Title: Pnma8b PNMA family member 8B, Mus musculus

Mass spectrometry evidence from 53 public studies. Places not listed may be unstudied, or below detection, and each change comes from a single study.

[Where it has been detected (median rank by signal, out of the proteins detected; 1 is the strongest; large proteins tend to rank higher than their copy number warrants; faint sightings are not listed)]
  olfactory bulb — no. 1300 of 3600 (1 study)
  hippocampal neurons — no. 2300 of 8000 (1 study)
  hypothalamus — no. 2300 of 6700 (2 studies, 2200 to 2500)
  cerebral cortex — no. 2700 of 7000 (3 studies, 2400 to 3300)
  dentate gyrus — no. 2500 of 4700 (1 study)
  hippocampus — no. 2700 of 5600 (8 studies, middle half 2400 to 3200)
  cortical neurons — no. 3000 of 6200 (4 studies, 2500 to 3200)
  nucleus accumbens — no. 2900 of 5400 (1 study)
  brain — no. 3000 of 6000 (18 studies, middle half 2200 to 3200)
  pancreatic islets — no. 3400 of 7000 (2 studies, 3200 to 3600)
  prefrontal cortex — no. 3400 of 5600 (2 studies, 3200 to 3500)
  kidney — no. 4500 of 8200 (2 studies, 3200 to 5800)
  primary neurons — no. 4900 of 9200 (1 study)
  primary myoblasts — no. 4000 of 6000 (1 study)
  liver — no. 4700 of 8100 (2 studies, 3700 to 5800)
  brain endothelial cells — no. 4700 of 7200 (1 study)
  C2C12 cells — no. 4900 of 7200 (1 study)

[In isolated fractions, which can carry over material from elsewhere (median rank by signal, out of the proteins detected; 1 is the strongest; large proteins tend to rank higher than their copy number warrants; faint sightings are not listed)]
  brain, RNA-bound proteins (XRNAX) — no. 140 of 670 (1 study)
  cortical cultures, culture medium (Mus musculus with Human alphaherpesvirus 1) — no. 570 of 2600 (1 study)
  brain, pericentric heterochromatin — no. 650 of 2800 (1 study)
  cortical cultures, culture medium — no. 670 of 2500 (1 study)
  brain, nucleus — no. 810 of 3100 (1 study)
  cerebral cortex, cytosol — no. 2000 of 8200 (1 study)
  hippocampus, cytosol — no. 2100 of 7800 (1 study)

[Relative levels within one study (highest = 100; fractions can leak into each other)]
  brain 100, kidney 52, liver 36
  brain 100, kidney 34, liver 33
  brain 100, large intestine 13, stomach 8

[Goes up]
  E15.5 vs E14 — neocortex lysate of CD-1 mice — 1.7-fold (n=3)

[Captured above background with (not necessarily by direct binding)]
  anti-α5 IP vs anti-Gria2/3 control IP — immunoprecipitates from mouse hippocampus extract — 6.2-fold (n=4)

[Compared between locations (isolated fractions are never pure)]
  brain capillary fraction vs whole brain lysate — Mus musculus — 2.7-fold lower (n=4)
  kidney vs brain — Mus musculus — 2-fold lower (n=2)
  kidney vs brain — Mus musculus — 3-fold lower (n=2)
  liver vs brain — Mus musculus — 2.8-fold lower (n=2)
  liver vs brain — Mus musculus — 3.1-fold lower (n=2)

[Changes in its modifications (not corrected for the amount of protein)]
  S146 phosphorylation (G3X9N3): high KCl (56 mM, 5 min) vs low KCl (5.6 mM, 5 min) — cultured hippocampal neurons from mouse embryos (DIV21) — 1.8-fold higher (n=4)
  S495 phosphorylation (G3X9N3): pilocarpine-induced status epilepticus vs mock treatment, both 24 h after, diazepam given to both — hippocampus of adult male C57BL/6N mice — 1.4-fold lower (n=4)